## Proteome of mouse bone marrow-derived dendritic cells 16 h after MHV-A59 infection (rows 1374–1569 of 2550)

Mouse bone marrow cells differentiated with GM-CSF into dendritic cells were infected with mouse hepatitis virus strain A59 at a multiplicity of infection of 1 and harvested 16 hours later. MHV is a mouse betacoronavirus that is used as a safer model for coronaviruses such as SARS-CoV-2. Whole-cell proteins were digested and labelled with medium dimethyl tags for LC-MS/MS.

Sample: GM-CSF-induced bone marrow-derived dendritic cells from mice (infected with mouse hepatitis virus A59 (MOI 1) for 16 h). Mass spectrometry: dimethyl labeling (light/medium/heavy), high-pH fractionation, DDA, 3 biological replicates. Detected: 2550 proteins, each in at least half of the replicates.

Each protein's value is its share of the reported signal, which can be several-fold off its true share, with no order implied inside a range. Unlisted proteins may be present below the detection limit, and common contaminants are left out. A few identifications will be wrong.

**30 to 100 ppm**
{"symbol": "Abcg1", "protein id": "Q64343", "name": "ATP-binding cassette sub-family G member 1"}
{"symbol": "Aimp2", "protein id": "Q8R010", "name": "Aminoacyl tRNA synthase complex-interacting multifunctional protein 2"}
{"symbol": "Akr1b8/Akr1b7", "protein id": "P45377", "name": "Aldose reductase-related protein 2"}
{"symbol": "Alyref/Alyref2", "protein id": "O08583", "name": "THO complex subunit 4"}
{"symbol": "Ap3d1", "protein id": "O54774", "name": "AP-3 complex subunit delta-1"}
{"symbol": "Apmap", "protein id": "Q9D7N9", "name": "Adipocyte plasma membrane-associated protein"}
{"symbol": "Arfgef2", "protein id": "A2A5R2", "name": "Brefeldin A-inhibited guanine nucleotide-exchange protein 2"}
{"symbol": "Atf1/Creb1", "protein id": "P81269", "name": "Cyclic AMP-dependent transcription factor ATF-1"}
{"symbol": "Atg5", "protein id": "Q99J83", "name": "Autophagy protein 5"}
{"symbol": "Atp2a3", "protein id": "Q64518", "name": "Sarcoplasmic/endoplasmic reticulum calcium ATPase 3"}
{"symbol": "Aup1", "protein id": "P70295", "name": "Lipid droplet-regulating VLDL assembly factor AUP1"}
{"symbol": "B4galnt1", "protein id": "Q09200", "name": "Beta-1,4 N-acetylgalactosaminyltransferase 1"}
{"symbol": "Blmh", "protein id": "Q8R016", "name": "Bleomycin hydrolase"}
{"symbol": "Bub3", "protein id": "Q9WVA3", "name": "Mitotic checkpoint protein BUB3"}
{"symbol": "C1qb", "protein id": "P14106", "name": "Complement C1q subcomponent subunit B"}
{"symbol": "Cars1", "protein id": "Q9ER72", "name": "Cysteine--tRNA ligase, cytoplasmic"}
{"symbol": "Ccl6", "protein id": "P27784", "name": "C-C motif chemokine 6"}
{"symbol": "Cdipt", "protein id": "Q8VDP6", "name": "CDP-diacylglycerol--inositol 3-phosphatidyltransferase"}
{"symbol": "Cep78", "protein id": "Q6IRU7", "name": "Centrosomal protein of 78 kDa"}
{"symbol": "Cmpk2", "protein id": "Q3U5Q7", "name": "UMP-CMP kinase 2, mitochondrial"}
{"symbol": "Cpt1a", "protein id": "P97742", "name": "Carnitine O-palmitoyltransferase 1, liver isoform"}
{"symbol": "Cyp20a1", "protein id": "Q8BKE6", "name": "Cytochrome P450 20A1"}
{"symbol": "Dapk1", "protein id": "Q80YE7", "name": "Death-associated protein kinase 1"}
{"symbol": "Dbt", "protein id": "P53395", "name": "Lipoamide acyltransferase component of branched-chain alpha-keto acid dehydrogenase complex, mitochondrial"}
{"symbol": "Ddt", "protein id": "O35215", "name": "D-dopachrome decarboxylase"}
{"symbol": "Ddx1", "protein id": "Q91VR5", "name": "ATP-dependent RNA helicase DDX1"}
{"symbol": "Dek", "protein id": "Q7TNV0", "name": "Protein DEK"}
{"symbol": "Dhrs7b", "protein id": "Q99J47", "name": "Dehydrogenase/reductase SDR family member 7B"}
{"symbol": "Dnm1l", "protein id": "Q8K1M6", "name": "Dynamin-1-like protein"}
{"symbol": "Dync1i2", "protein id": "O88487", "name": "Cytoplasmic dynein 1 intermediate chain 2"}
{"symbol": "Elmo1", "protein id": "Q8BPU7", "name": "Engulfment and cell motility protein 1"}
{"symbol": "Elob", "protein id": "P62869", "name": "Elongin-B"}
{"symbol": "Ergic1", "protein id": "Q9DC16", "name": "Endoplasmic reticulum-Golgi intermediate compartment protein 1"}
{"symbol": "Ergic3", "protein id": "Q9CQE7", "name": "Endoplasmic reticulum-Golgi intermediate compartment protein 3"}
{"symbol": "Fam162a", "protein id": "Q9D6U8", "name": "Protein FAM162A"}
{"symbol": "Fn1", "protein id": "P11276", "name": "Fibronectin"}
{"symbol": "Gk", "protein id": "Q64516", "name": "Glycerol kinase"}
{"symbol": "Glrx5", "protein id": "Q80Y14", "name": "Glutaredoxin-related protein 5, mitochondrial"}
{"symbol": "Gmfb", "protein id": "Q9CQI3", "name": "Glia maturation factor beta"}
{"symbol": "Golt1b", "protein id": "Q9CR60", "name": "Vesicle transport protein GOT1B"}
{"symbol": "Gpx4", "protein id": "O70325", "name": "Phospholipid hydroperoxide glutathione peroxidase GPX4"}
{"symbol": "Grn", "protein id": "P28798", "name": "Progranulin"}
{"symbol": "H1-3", "protein id": "P43277", "name": "Histone H1.3"}
{"symbol": "Hacd3", "protein id": "Q8K2C9", "name": "Very-long-chain (3R)-3-hydroxyacyl-CoA dehydratase 3"}
{"symbol": "Hnrnpll", "protein id": "Q921F4", "name": "Heterogeneous nuclear ribonucleoprotein L-like"}
{"symbol": "Ifih1", "protein id": "Q8R5F7", "name": "Interferon-induced helicase C domain-containing protein 1"}
{"symbol": "Ipo4", "protein id": "Q8VI75", "name": "Importin-4"}
{"symbol": "Khsrp", "protein id": "Q3U0V1", "name": "Far upstream element-binding protein 2"}
{"symbol": "Lrrc47", "protein id": "Q505F5", "name": "Leucine-rich repeat-containing protein 47"}
{"symbol": "Lxn", "protein id": "P70202", "name": "Latexin"}
{"symbol": "Mcts1", "protein id": "Q9DB27", "name": "Malignant T-cell-amplified sequence 1"}
{"symbol": "Mpp1", "protein id": "P70290", "name": "55 kDa erythrocyte membrane protein"}
{"symbol": "Nasp", "protein id": "Q99MD9", "name": "Nuclear autoantigenic sperm protein"}
{"symbol": "Nop56", "protein id": "Q9D6Z1", "name": "Nucleolar protein 56"}
{"symbol": "Nop58", "protein id": "Q6DFW4", "name": "Nucleolar protein 58"}
{"symbol": "Nsfl1c", "protein id": "Q9CZ44", "name": "NSFL1 cofactor p47"}
{"symbol": "Nub1", "protein id": "P54729", "name": "NEDD8 ultimate buster 1"}
{"symbol": "Nudc", "protein id": "O35685", "name": "Nuclear migration protein nudC"}
{"symbol": "Nup62", "protein id": "Q63850", "name": "Nuclear pore glycoprotein p62"}
{"symbol": "Pacs1", "protein id": "Q8K212", "name": "Phosphofurin acidic cluster sorting protein 1"}
{"symbol": "Pcmt1", "protein id": "P23506", "name": "Protein-L-isoaspartate(D-aspartate) O-methyltransferase"}
{"symbol": "Pdhx", "protein id": "Q8BKZ9", "name": "Pyruvate dehydrogenase protein X component, mitochondrial"}
{"symbol": "Pgp", "protein id": "Q8CHP8", "name": "Glycerol-3-phosphate phosphatase"}
{"symbol": "Pgrmc2", "protein id": "Q80UU9", "name": "Membrane-associated progesterone receptor component 2"}
{"symbol": "Pip4k2a", "protein id": "O70172", "name": "Phosphatidylinositol 5-phosphate 4-kinase type-2 alpha"}
{"symbol": "Plaa", "protein id": "P27612", "name": "Phospholipase A-2-activating protein"}
{"symbol": "Plch1", "protein id": "Q4KWH5", "name": "1-phosphatidylinositol 4,5-bisphosphate phosphodiesterase eta-1"}
{"symbol": "Psmd4", "protein id": "O35226", "name": "26S proteasome non-ATPase regulatory subunit 4"}
{"symbol": "Psmd5", "protein id": "Q8BJY1", "name": "26S proteasome non-ATPase regulatory subunit 5"}
{"symbol": "Psmd9", "protein id": "Q9CR00", "name": "26S proteasome non-ATPase regulatory subunit 9"}
{"symbol": "Ptpa", "protein id": "P58389", "name": "Serine/threonine-protein phosphatase 2A activator"}
{"symbol": "Ptpre", "protein id": "P49446", "name": "Receptor-type tyrosine-protein phosphatase epsilon"}
{"symbol": "Purb", "protein id": "O35295", "name": "Transcriptional regulator protein Pur-beta"}
{"symbol": "Rae1", "protein id": "Q8C570", "name": "mRNA export factor"}
{"symbol": "Rbm39", "protein id": "Q8VH51", "name": "RNA-binding protein 39"}
{"symbol": "Rftn1", "protein id": "Q6A0D4", "name": "Raftlin"}
{"symbol": "Rhoc", "protein id": "Q62159", "name": "Rho-related GTP-binding protein RhoC"}
{"symbol": "Rpl37a", "protein id": "P61514", "name": "Large ribosomal subunit protein eL43"}
{"symbol": "Rprd1b", "protein id": "Q9CSU0", "name": "Regulation of nuclear pre-mRNA domain-containing protein 1B"}
{"symbol": "Rsad2", "protein id": "Q8CBB9", "name": "S-adenosylmethionine-dependent nucleotide dehydratase RSAD2"}
{"symbol": "Safb", "protein id": "D3YXK2", "name": "Scaffold attachment factor B1"}
{"symbol": "Sbds", "protein id": "P70122", "name": "Ribosome maturation protein SBDS"}
{"symbol": "Sec23ip", "protein id": "Q6NZC7", "name": "SEC23-interacting protein"}
{"symbol": "Sh3pxd2b", "protein id": "A2AAY5", "name": "SH3 and PX domain-containing protein 2B"}
{"symbol": "Slc39a7", "protein id": "Q31125", "name": "Zinc transporter SLC39A7"}
{"symbol": "Snrnp40", "protein id": "Q6PE01", "name": "U5 small nuclear ribonucleoprotein 40 kDa protein"}
{"symbol": "Snrpa", "protein id": "Q62189", "name": "U1 small nuclear ribonucleoprotein A"}
{"symbol": "Snx18", "protein id": "Q91ZR2", "name": "Sorting nexin-18"}
{"symbol": "Sord", "protein id": "Q64442", "name": "Sorbitol dehydrogenase"}
{"symbol": "Sppl2a", "protein id": "Q9JJF9", "name": "Signal peptide peptidase-like 2A"}
{"symbol": "Src/Yes1", "protein id": "P05480", "name": "Proto-oncogene tyrosine-protein kinase Src"}
{"symbol": "Srp54", "protein id": "P14576", "name": "Signal recognition particle subunit SRP54"}
{"symbol": "Surf4", "protein id": "Q64310", "name": "Surfeit locus protein 4"}
{"symbol": "Swap70", "protein id": "Q6A028", "name": "Switch-associated protein 70"}
{"symbol": "Tacc1", "protein id": "Q6Y685", "name": "Transforming acidic coiled-coil-containing protein 1"}
{"symbol": "Thop1", "protein id": "Q8C1A5", "name": "Thimet oligopeptidase"}
{"symbol": "Thrap3", "protein id": "Q569Z6", "name": "Thyroid hormone receptor-associated protein 3"}
{"symbol": "Timm10", "protein id": "P62073", "name": "Mitochondrial import inner membrane translocase subunit Tim10"}
{"symbol": "Timm8b", "protein id": "P62077", "name": "Mitochondrial import inner membrane translocase subunit Tim8 B"}
{"symbol": "Tlr13", "protein id": "Q6R5N8", "name": "Toll-like receptor 13"}
{"symbol": "Tmem205", "protein id": "Q91XE8", "name": "Transmembrane protein 205"}
{"symbol": "Tmem214", "protein id": "Q8BM55", "name": "Transmembrane protein 214"}
{"symbol": "Tuba4a", "protein id": "P68368", "name": "Tubulin alpha-4A chain"}
{"symbol": "Uba2", "protein id": "Q9Z1F9", "name": "SUMO-activating enzyme subunit 2"}
{"symbol": "Ufsp2", "protein id": "Q99K23", "name": "Ufm1-specific protease 2"}
{"symbol": "Vbp1", "protein id": "P61759", "name": "Prefoldin subunit 3"}
{"symbol": "Vma22", "protein id": "Q8VE99", "name": "Vacuolar ATPase assembly protein VMA22"}
{"symbol": "Vps16", "protein id": "Q920Q4", "name": "Vacuolar protein sorting-associated protein 16 homolog"}

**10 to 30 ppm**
{"gene name": "Abraxas2", "accession": "Q3TCJ1", "protein name": "BRISC complex subunit Abraxas 2"}
{"gene name": "Acad8", "accession": "Q9D7B6", "protein name": "Isobutyryl-CoA dehydrogenase, mitochondrial"}
{"gene name": "Adam17", "accession": "Q9Z0F8", "protein name": "Disintegrin and metalloproteinase domain-containing protein 17"}
{"gene name": "Aip", "accession": "O08915", "protein name": "AH receptor-interacting protein"}
{"gene name": "Aldh1l1", "accession": "Q8R0Y6", "protein name": "Cytosolic 10-formyltetrahydrofolate dehydrogenase"}
{"gene name": "Ap3s1", "accession": "Q9DCR2", "protein name": "AP-3 complex subunit sigma-1"}
{"gene name": "Apex1", "accession": "P28352", "protein name": "DNA repair nuclease/redox regulator APEX1"}
{"gene name": "Atrx", "accession": "Q61687", "protein name": "Transcriptional regulator ATRX"}
{"gene name": "C1qc", "accession": "Q02105", "protein name": "Complement C1q subcomponent subunit C"}
{"gene name": "Casp1", "accession": "P29452", "protein name": "Caspase-1"}
{"gene name": "Casp3", "accession": "P70677", "protein name": "Caspase-3"}
{"gene name": "Ccdc22", "accession": "Q9JIG7", "protein name": "Coiled-coil domain-containing protein 22"}
{"gene name": "Cd84", "accession": "Q18PI6", "protein name": "SLAM family member 5"}
{"gene name": "Chmp1a", "accession": "Q921W0", "protein name": "Charged multivesicular body protein 1a"}
{"gene name": "Chmp1b1/Chmp1b2", "accession": "Q99LU0", "protein name": "Charged multivesicular body protein 1B1"}
{"gene name": "Cops4", "accession": "O88544", "protein name": "COP9 signalosome complex subunit 4"}
{"gene name": "Cpt2", "accession": "P52825", "protein name": "Carnitine O-palmitoyltransferase 2, mitochondrial"}
{"gene name": "Cul1", "accession": "Q9WTX6", "protein name": "Cullin-1"}
{"gene name": "Daglb", "accession": "Q91WC9", "protein name": "Diacylglycerol lipase-beta"}
{"gene name": "Dap3", "accession": "Q9ER88", "protein name": "Small ribosomal subunit protein mS29"}
{"gene name": "Ddhd1", "accession": "Q80YA3", "protein name": "Phospholipase DDHD1"}
{"gene name": "Ddx6", "accession": "P54823", "protein name": "Probable ATP-dependent RNA helicase DDX6"}
{"gene name": "Diaph2", "accession": "O70566", "protein name": "Protein diaphanous homolog 2"}
{"gene name": "Dnaja2", "accession": "Q9QYJ0", "protein name": "DnaJ homolog subfamily A member 2"}
{"gene name": "Edc4", "accession": "Q3UJB9", "protein name": "Enhancer of mRNA-decapping protein 4"}
{"gene name": "Efhd2", "accession": "Q9D8Y0", "protein name": "EF-hand domain-containing protein D2"}
{"gene name": "Eif4g2", "accession": "Q62448", "protein name": "Eukaryotic translation initiation factor 4 gamma 2"}
{"gene name": "Eif4h", "accession": "Q9WUK2", "protein name": "Eukaryotic translation initiation factor 4H"}
{"gene name": "Entpd1", "accession": "P55772", "protein name": "Ectonucleoside triphosphate diphosphohydrolase 1"}
{"gene name": "Exoc4", "accession": "O35382", "protein name": "Exocyst complex component 4"}
{"gene name": "Fcgr1", "accession": "P26151", "protein name": "High affinity immunoglobulin gamma Fc receptor I"}
{"gene name": "Fkbp5", "accession": "Q64378", "protein name": "Peptidyl-prolyl cis-trans isomerase FKBP5"}
{"gene name": "Fndc3a", "accession": "Q8BX90", "protein name": "Fibronectin type-III domain-containing protein 3A"}
{"gene name": "Gde1", "accession": "Q9JL56", "protein name": "Glycerophosphodiester phosphodiesterase 1"}
{"gene name": "Gdi1", "accession": "P50396", "protein name": "Rab GDP dissociation inhibitor alpha"}
{"gene name": "Gmppb", "accession": "Q8BTZ7", "protein name": "Mannose-1-phosphate guanylyltransferase catalytic subunit beta"}
{"gene name": "H2-DMa", "accession": "P28078", "protein name": "Class II histocompatibility antigen, M alpha chain"}
{"gene name": "H2-T23", "accession": "P06339", "protein name": "H-2 class I histocompatibility antigen, D-37 alpha chain"}
{"gene name": "Hebp1", "accession": "Q9R257", "protein name": "Heme-binding protein 1"}
{"gene name": "Hnrnpul1", "accession": "Q8VDM6", "protein name": "Heterogeneous nuclear ribonucleoprotein U-like protein 1"}
{"gene name": "Htra2", "accession": "Q9JIY5", "protein name": "Serine protease HTRA2, mitochondrial"}
{"gene name": "Idi1", "accession": "P58044", "protein name": "Isopentenyl-diphosphate Delta-isomerase 1"}
{"gene name": "Kif1c", "accession": "O35071", "protein name": "Kinesin-like protein KIF1C"}
{"gene name": "Lmf1", "accession": "Q3U3R4", "protein name": "Lipase maturation factor 1"}
{"gene name": "Mbnl1/Mbnl2", "accession": "Q9JKP5", "protein name": "Muscleblind-like protein 1"}
{"gene name": "Metap1", "accession": "Q8BP48", "protein name": "Methionine aminopeptidase 1"}
{"gene name": "Mfsd10", "accession": "Q9D2V8", "protein name": "Major facilitator superfamily domain-containing protein 10"}
{"gene name": "Mrpl4", "accession": "Q9DCU6", "protein name": "Large ribosomal subunit protein uL4m"}
{"gene name": "Mvd", "accession": "Q99JF5", "protein name": "Diphosphomevalonate decarboxylase"}
{"gene name": "Myo18a", "accession": "Q9JMH9", "protein name": "Unconventional myosin-XVIIIa"}
{"gene name": "Nagk", "accession": "Q9QZ08", "protein name": "N-acetyl-D-glucosamine kinase"}
{"gene name": "Naxd", "accession": "Q9CZ42", "protein name": "ATP-dependent (S)-NAD(P)H-hydrate dehydratase"}
{"gene name": "Nsun2", "accession": "Q1HFZ0", "protein name": "RNA cytosine C(5)-methyltransferase NSUN2"}
{"gene name": "Oas3", "accession": "Q8VI93", "protein name": "2'-5'-oligoadenylate synthase 3"}
{"gene name": "Pgm2", "accession": "Q7TSV4", "protein name": "Phosphopentomutase"}
{"gene name": "Pigs", "accession": "Q6PD26", "protein name": "GPI-anchor transamidase component PIGS"}
{"gene name": "Plaur", "accession": "P35456", "protein name": "Urokinase plasminogen activator surface receptor"}
{"gene name": "Plxna1", "accession": "P70206", "protein name": "Plexin-A1"}
{"gene name": "Ppp1cc", "accession": "P63087", "protein name": "Serine/threonine-protein phosphatase PP1-gamma catalytic subunit"}
{"gene name": "Ppp6c", "accession": "Q9CQR6", "protein name": "Serine/threonine-protein phosphatase 6 catalytic subunit"}
{"gene name": "Prex1", "accession": "Q69ZK0", "protein name": "Phosphatidylinositol 3,4,5-trisphosphate-dependent Rac exchanger 1 protein"}
{"gene name": "Psmd8", "accession": "Q9CX56", "protein name": "26S proteasome non-ATPase regulatory subunit 8"}
{"gene name": "Ptpn12", "accession": "P35831", "protein name": "Tyrosine-protein phosphatase non-receptor type 12"}
{"gene name": "Rab11fip1", "accession": "Q9D620", "protein name": "Rab11 family-interacting protein 1"}
{"gene name": "Rab31", "accession": "Q921E2", "protein name": "Ras-related protein Rab-31"}
{"gene name": "Rbm25", "accession": "B2RY56", "protein name": "RNA-binding protein 25"}
{"gene name": "Renbp", "accession": "P82343", "protein name": "N-acylglucosamine 2-epimerase"}
{"gene name": "Rufy1", "accession": "Q8BIJ7", "protein name": "RUN and FYVE domain-containing protein 1"}
{"gene name": "Sf3a1", "accession": "Q8K4Z5", "protein name": "Splicing factor 3A subunit 1"}
{"gene name": "Sf3a3", "accession": "Q9D554", "protein name": "Splicing factor 3A subunit 3"}
{"gene name": "Sf3b5", "accession": "Q923D4", "protein name": "Splicing factor 3B subunit 5"}
{"gene name": "Sh3glb1", "accession": "Q9JK48", "protein name": "Endophilin-B1"}
{"gene name": "Srsf4", "accession": "Q8VE97", "protein name": "Serine/arginine-rich splicing factor 4"}
{"gene name": "Stat2", "accession": "Q9WVL2", "protein name": "Signal transducer and activator of transcription 2"}
{"gene name": "Stk3", "accession": "Q9JI10", "protein name": "Serine/threonine-protein kinase 3"}
{"gene name": "Syngr1", "accession": "O55100", "protein name": "Synaptogyrin-1"}
{"gene name": "Taok3", "accession": "Q8BYC6", "protein name": "Serine/threonine-protein kinase TAO3"}
{"gene name": "Tm9sf2", "accession": "P58021", "protein name": "Transmembrane 9 superfamily member 2"}
{"gene name": "Tmed3", "accession": "Q78IS1", "protein name": "Transmembrane emp24 domain-containing protein 3"}
{"gene name": "Tmx2", "accession": "Q9D710", "protein name": "Thioredoxin-related transmembrane protein 2"}
{"gene name": "Tomm34", "accession": "Q9CYG7", "protein name": "Mitochondrial import receptor subunit TOM34"}
{"gene name": "Tsn", "accession": "Q62348", "protein name": "Translin"}
{"gene name": "Ube2k", "accession": "P61087", "protein name": "Ubiquitin-conjugating enzyme E2 K"}
{"gene name": "Ubr4", "accession": "A2AN08", "protein name": "E3 ubiquitin-protein ligase UBR4"}
{"gene name": "Uqcrh", "accession": "P99028", "protein name": "Cytochrome b-c1 complex subunit 6, mitochondrial"}
{"gene name": "Vac14", "accession": "Q80WQ2", "protein name": "Protein VAC14 homolog"}
{"gene name": "Vps36", "accession": "Q91XD6", "protein name": "Vacuolar protein-sorting-associated protein 36"}
{"gene name": "Ythdf3/Ythdf1/Ythdf2", "accession": "Q8BYK6", "protein name": "YTH domain-containing family protein 3"}